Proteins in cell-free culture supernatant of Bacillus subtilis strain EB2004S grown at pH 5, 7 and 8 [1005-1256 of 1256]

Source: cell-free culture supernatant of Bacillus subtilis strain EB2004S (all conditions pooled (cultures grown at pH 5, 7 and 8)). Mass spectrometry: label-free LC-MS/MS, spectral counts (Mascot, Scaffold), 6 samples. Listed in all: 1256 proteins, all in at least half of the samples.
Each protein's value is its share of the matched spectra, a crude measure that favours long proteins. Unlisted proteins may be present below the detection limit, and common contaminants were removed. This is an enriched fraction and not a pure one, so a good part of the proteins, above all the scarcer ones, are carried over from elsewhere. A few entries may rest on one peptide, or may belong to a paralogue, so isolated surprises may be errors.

Rank	Id	Protein name	Abundance (ppm)
1005	WP_060398936.1	acyl carrier protein	56
1006	WP_060399347.1	o-succinylbenzoate--CoA ligase	56
1007	WP_060399732.1	nitrate transporter NarK	56
1008	rpsP	Small ribosomal subunit protein bS16	56
1009	QRQ53115.1	Asp-tRNA(Asn)/Glu-tRNA(Gln) amidotransferase subunit GatB	56
1010	yjfA	Uncharacterized protein YjfA	56
1011	yqkB	Uncharacterized protein YqkB	55
1012	WP_060398065.1	5-(carboxyamino)imidazole ribonucleotide synthase	55
1013	WP_013350928.1	TerD family protein	55
1014	WP_003238594.1	signal recognition particle-docking protein FtsY	55
1015	QKS04305.1	N-acetyltransferase	54
1016	yqeH	Uncharacterized protein YqeH	54
1017	WP_014470383.1	non-ribosomal peptide synthetase	53
1018	WP_060398271.1	sirtuin NAD-dependent deacetylase	53
1019	WP_182932171.1	SDR family NAD(P)-dependent oxidoreductase	53
1020	QNA78900.1	transporter substrate-binding domain-containing protein	53
1021	WP_003325210.1	trigger factor	53
1022	yflT	General stress protein 17M	52
1023	WP_191967373.1	helix-hairpin-helix domain-containing protein	52
1024	QOR90339.1		52
1025	ilvD	Dihydroxy-acid dehydratase	52
1026	WP_087992337.1	trigger factor	52
1027	WP_148983148.1	ABC-F family ATP-binding cassette domain-containing protein	52
1028	WP_060399088.1	beta-mannosidase	52
1029	WP_187360242.1	restriction endonuclease subunit S	51
1030	WP_060398687.1	glycoside hydrolase family 11 protein	51
1031	WP_060399405.1	isochorismate synthase DhbC	51
1032	WP_174223012.1	branched-chain amino acid dehydrogenase	51
1033	WP_060398946.1	signal peptidase I	51
1034	WP_195727766.1	DUF669 domain-containing protein	51
1035	WP_014112505.1	glucosamine-6-phosphate deaminase	50
1036	WP_060398214.1	nitroreductase	50
1037	WP_019713724.1		50
1038	WP_087991624.1	elongation factor Ts	50
1039	WP_133488530.1		50
1040	QKS03531.1		50
1041	1SCJ	Chain A, SUBTILISIN E	50
1042	cymR	HTH-type transcriptional regulator CymR	49
1043	WP_004429689.1	rRNA pseudouridine synthase	49
1044	WP_087992653.1	flagellar hook-basal body complex protein FlhP	49
1045	QKS04368.1	protein-serine/threonine phosphatase PrpC	49
1046	WP_003325076.1	signal peptide peptidase SppA	48
1047	QKS05399.1	DUF1292 domain-containing protein	48
1048	WP_060398877.1	bifunctional 4-hydroxy-2-oxoglutarate aldolase/2-dehydro-3-deoxy-phosphogluconate aldolase	48
1049	QKS04477.1	insulinase family protein	48
1050	WP_060398758.1	NPP1 family protein	47
1051	QOR93299.1	bacillopeptidase F	47
1052	WP_148981633.1		47
1053	WP_019259855.1		47
1054	CON67774.1		47
1055	WP_003235960.1	glutamate dehydrogenase	47
1056	WP_087991138.1	copper chaperone CopZ	47
1057	QRQ52946.1	serine/threonine-protein kinase RsbT	47
1058	QRQ54051.1	DAK2 domain-containing protein	47
1059	WP_003325518.1	M20/M25/M40 family metallo-hydrolase	47
1060	QOJ81290.1		47
1061	WP_044153425.1	50S ribosomal protein L10	47
1062	QOR92352.1		47
1063	WP_003238992.1		46
1064	WP_087991642.1	aspartate-semialdehyde dehydrogenase	46
1065	QKS03158.1		46
1066	WP_013351186.1	chaperonin GroEL	45
1067	qcrC	Menaquinol:cytochrome c reductase cytochrome c subunit	45
1068	yqgV	UPF0045 protein YqgV	44
1069	lctP	L-lactate permease	44
1070	SPY15621.1	D-isomer specific 2-hydroxyacid dehydrogenase NAD-binding subunit	44
1071	QOR90634.1	ferredoxin--NADP(+) reductase	44
1072	WP_014469669.1	phosphoribosylglycinamide formyltransferase 2	44
1073	QOR91182.1	glycosyltransferase family 8 protein	44
1074	uppP	Undecaprenyl-diphosphatase	43
1075	WP_003238505.1	1-deoxy-D-xylulose-5-phosphate reductoisomerase	43
1076	WP_060400005.1	tRNA-dihydrouridine synthase	43
1077	WP_060399646.1	flavin reductase family protein	43
1078	QKS05846.1	leucyl aminopeptidase	42
1079	fliM	Flagellar motor switch protein FliM	42
1080	WP_044154332.1	U32 family peptidase	42
1081	ykzW	Uncharacterized protein YkzW	42
1082	QPG32592.1	UDP-N-acetylmuramoyl-tripeptide--D-alanyl-D-alanine ligase	42
1083	QNA80073.1		41
1084	WP_060398709.1	hypothetical protein	41
1085	WP_060399929.1	hypothetical protein	41
1086	QKS04036.1	N-acetylmuramoyl-L-alanine amidase	40
1087	WP_147772511.1	serine protease Do-like protein HtrB	40
1088	WP_003239786.1	hypothetical protein	40
1089	WP_060397769.1	bifunctional UDP-N-acetylglucosamine diphosphorylase/glucosamine-1-phosphate N-acetyltransferase GlmU	39
1090	WP_060398358.1	Cof-type HAD-IIB family hydrolase	39
1091	WP_080478192.1	aspartate aminotransferase family protein	39
1092	WP_003241940.1	aldose 1-epimerase	39
1093	gpsB	Cell cycle protein GpsB	39
1094	WP_060399222.1	YsnF/AvaK domain-containing protein	39
1095	WP_060399232.1	long-chain-fatty-acid--CoA ligase LcfA	38
1096	QKS06945.1	glycosyltransferase family 1 protein	38
1097	WP_014470785.1	trigger factor	38
1098	CON76865.1	UDP-glucose 6-dehydrogenase	38
1099	WP_060399623.1	glucose-1-phosphate thymidylyltransferase RfbA	38
1100	WP_057988184.1	cold-shock protein CspD	38
1101	sufU	Zinc-dependent sulfurtransferase SufU	38
1102	QKS06624.1	DUF1433 domain-containing protein	38
1103	WP_060399168.1	hypothetical protein	38
1104	QKS04461.1	polyribonucleotide nucleotidyltransferase	37
1105	WP_195850937.1	phage tail protein	37
1106	rpsQ	Small ribosomal subunit protein uS17	36
1107	WP_014470907.1	alanine dehydrogenase	35
1108	WP_003327583.1	oligopeptide ABC transporter ATP-binding protein OppF	35
1109	QOJ82500.1		35
1110	QNA81341.1	adenosylmethionine--8-amino-7-oxononanoate transaminase	35
1111	WP_003239429.1	signal peptidase I	35
1112	WP_003238892.1	molybdenum cofactor biosynthesis protein MoaE	35
1113	QRQ50646.1	PBP1A family penicillin-binding protein	35
1114	QKS03227.1	SDR family oxidoreductase	35
1115	WP_080010126.1	dipeptide ABC transporter substrate-binding protein DppE	35
1116	ftsE	Cell division ATP-binding protein FtsE	35
1117	WP_004398022.1		34
1118	WP_197196372.1	amino acid adenylation domain-containing protein, partial	34
1119	WP_084991553.1	ComG operon transcriptional repressor ComZ	34
1120	QKS05485.1	trigger factor	34
1121	QPG31497.1	flagellar basal body rod protein FlgC	34
1122	WP_060398385.1	bis(5'-nucleosyl)-tetraphosphatase PrpE	34
1123	WP_060398016.1	ring-cleaving dioxygenase	34
1124	parE	DNA topoisomerase 4 subunit B	34
1125	WP_148961845.1	phosphate acyltransferase PlsX	34
1126	WP_060398402.1	PTS sugar transporter subunit IIA	34
1127	WP_060399810.1	cytochrome ubiquinol oxidase subunit I	33
1128	6F2C	Chain J, Methylglyoxal synthase	33
1129	spoVS	Stage V sporulation protein S	33
1130	comA	Transcriptional regulatory protein ComA	33
1131	WP_060399786.1	S8 family serine peptidase	33
1132	QKS04403.1	type I DNA topoisomerase	33
1133	WP_185183713.1	SMI1/KNR4 family protein	33
1134	WP_060398430.1		32
1135	WP_148981516.1	baseplate J/gp47 family protein	32
1136	WP_087991557.1	flagellar biosynthesis anti-sigma factor FlgM	32
1137	WP_060399146.1	inositol 2-dehydrogenase	32
1138	WP_003235815.1	thymidine kinase	32
1139	QKS05295.1	30S ribosomal protein S20	32
1140	WP_087992515.1	benzaldehyde dehydrogenase	31
1141	WP_148963218.1	6-phospho-beta-glucosidase BglA	31
1142	WP_148963682.1	tRNA-dihydrouridine synthase	31
1143	WP_004429746.1	ribosome-associated GTPase EngA	30
1144	WP_060398170.1	radical SAM/CxCxxxxC motif protein YfkAB	30
1145	WP_003238927.1	EAL domain-containing protein	30
1146	WP_003236797.1	M20/M25/M40 family metallo-hydrolase	30
1147	WP_087991063.1	Fe-S cluster assembly protein SufB	30
1148	WP_195727791.1	Holliday junction resolvase RuvX	30
1149	QOR91341.1	VWA domain-containing protein	30
1150	1VHE	Chain A, aminopeptidase/glucanase homolog	30
1151	WP_205764535.1	NUDIX hydrolase N-terminal domain-containing protein	29
1152	nrgB	Nitrogen regulatory PII-like protein	29
1153	WP_087993847.1	2-oxoglutarate dehydrogenase complex dihydrolipoyllysine-residue succinyltransferase	29
1154	gatC	Glutamyl-tRNA(Gln) amidotransferase subunit C	29
1155	WP_032732239.1	DUF4352 domain-containing protein	29
1156	1YX2	Chain B, Aminomethyltransferase	28
1157	WP_003242263.1	MOSC domain-containing protein	28
1158	WP_060398481.1	PepSY domain-containing protein	28
1159	SPY11081.1	Phosphate acetyltransferase	28
1160	WP_185183657.1	RNA methyltransferase	28
1161	WP_060398471.1	glutamate-5-semialdehyde dehydrogenase	27
1162	gntZ	6-phosphogluconate dehydrogenase, NAD(+)-dependent, decarboxylating	27
1163	rsmA	Ribosomal RNA small subunit methyltransferase A	27
1164	cotI	Spore coat protein I	26
1165	QKS03239.1	cellulose biosynthesis cyclic di-GMP-binding regulatory protein BcsB	26
1166	CON33550.1		26
1167	QRQ51210.1	septum site-determining protein MinD	26
1168	WP_003151853.1		26
1169	WP_013353950.1	arginine--tRNA ligase	26
1170	QOR92360.1		26
1171	pyrH	Uridylate kinase	26
1172	WP_004398144.1	(d)CMP kinase	26
1173	WP_069150227.1	(2,3-dihydroxybenzoyl)adenylate synthase	26
1174	QNK36313.1	flagellar hook-associated protein 2	26
1175	WP_144653869.1	aspartate aminotransferase family protein	26
1176	2O1D		26
1177	apt	Adenine phosphoribosyltransferase	26
1178	dnaA	Chromosomal replication initiator protein DnaA	26
1179	WP_087991541.1	cytochrome c-551	26
1180	WP_087991915.1	D-alanyl-D-alanine carboxypeptidase/D-alanyl-D-alanine-endopeptidase	26
1181	WP_024120903.1	BMP family ABC transporter substrate-binding protein	25
1182	WP_004429655.1	right-handed parallel beta-helix repeat-containing protein	25
1183	dapG	Aspartokinase 1	25
1184	WP_003239224.1		25
1185	rsiW	Anti-sigma-W factor RsiW	25
1186	WP_060399377.1	YugE family protein	25
1187	WP_014469861.1	bifunctional phosphoribosylaminoimidazolecarboxamide formyltransferase/IMP cyclohydrolase	25
1188	WP_147772216.1	dihydrolipoyl dehydrogenase	25
1189	WP_060398127.1	TIR domain-containing protein	24
1190	WP_003325698.1	virulence factor	24
1191	spo0A	Stage 0 sporulation protein A	24
1192	QOR92479.1	cyclic-di-AMP phosphodiesterase PgpH	23
1193	yabA	Replication initiation control protein YabA	23
1194	CON65900.1		23
1195	WP_144530869.1	phenolic acid decarboxylase BsdC	23
1196	QKS05080.1	hypothetical protein HT135_12655	23
1197	WP_060398185.1	hypothetical protein	23
1198	QPG31824.1		23
1199	WP_060398172.1	NAD(P)-dependent oxidoreductase	23
1200	uvrB	UvrABC system protein B	23
1201	yloC	Endoribonuclease YloC	23
1202	WP_060400069.1		23
1203	WP_080010757.1		23
1204	WP_060398474.1	5-methyltetrahydropteroyltriglutamate--homocysteine S-methyltransferase	22
1205	QPG30387.1	fatty acid metabolism transcriptional regulator FadR	22
1206	WP_014663282.1	thioredoxin-dependent thiol peroxidase	22
1207	QKS03607.1	iron-siderophore ABC transporter substrate-binding protein	21
1208	WP_060398251.1	HAD family hydrolase	21
1209	QKJ79959.1		20
1210	WP_148343668.1	GNAT family N-acetyltransferase	20
1211	era	GTPase Era	20
1212	WP_032731979.1	NAD(P)/FAD-dependent oxidoreductase	20
1213	COO21825.1		20
1214	WP_003237504.1	D-tyrosyl-tRNA(Tyr) deacylase	18
1215	WP_013351258.1	2,3-butanediol dehydrogenase	18
1216	WP_013390423.1	YebC/PmpR family DNA-binding transcriptional regulator	18
1217	CON58923.1		18
1218	WP_003219116.1	DISARM system-associated protein DrmE	17
1219	QKS06508.1	cytochrome d ubiquinol oxidase subunit II	17
1220	WP_003326438.1	glycosyltransferase family 2 protein	17
1221	WP_013352886.1	endolytic transglycosylase MltG	17
1222	QKS06321.1	F0F1 ATP synthase subunit beta	17
1223	QKS04584.1	transketolase	17
1224	WP_103749278.1	tyrosine-protein kinase PtkA	17
1225	1U8X	Chain X, Maltose-6'-phosphate glucosidase	17
1226	WP_060397860.1	pyroglutamyl-peptidase I	17
1227	WP_014471005.1	iron-hydroxamate ABC transporter substrate-binding protein	17
1228	QKJ79214.1	choline ABC transporter permease OpuBB	17
1229	ywhB	2-hydroxymuconate tautomerase	17
1230	WP_148791485.1	ribonuclease J	16
1231	WP_013390494.1	HAMP domain-containing protein	16
1232	WP_147772228.1	aminomethyl-transferring glycine dehydrogenase subunit GcvPB	16
1233	WP_003328487.1	MoxR family ATPase	16
1234	QOJ81499.1		15
1235	WP_013352141.1	pyruvate carboxylase	15
1236	WP_010334118.1	translational GTPase TypA	15
1237	WP_187956054.1	NO-inducible flavohemoprotein	15
1238	polC	DNA polymerase III PolC-type	15
1239	WP_121591128.1	endonuclease	15
1240	QRQ51889.1		15
1241	WP_003329005.1	fibronectin/fibrinogen-binding protein	15
1242	WP_014471007.1	aldo/keto reductase	15
1243	WP_060398935.1	ACP S-malonyltransferase	15
1244	QOR91477.1		14
1245	WP_181220020.1	primosomal protein DnaI	14
1246	WP_060398357.1	DegV family protein	14
1247	WP_003325092.1	metal-dependent hydrolase	14
1248	WP_003325641.1	pyridoxal phosphate-dependent aminotransferase	14
1249	WP_187957003.1	cysteine synthase A	14
1250	dltC	D-alanyl carrier protein	13
1251	WP_060397813.1	N-acetylmuramic acid 6-phosphate etherase	13
1252	WP_003236802.1		13
1253	yoaQ	Uncharacterized protein YoaQ	13
1254	WP_060400048.1	DNA polymerase III subunit alpha	13
1255	WP_154599141.1	sugar phosphate isomerase/epimerase	13
1256	WP_060399079.1	HNH endonuclease	13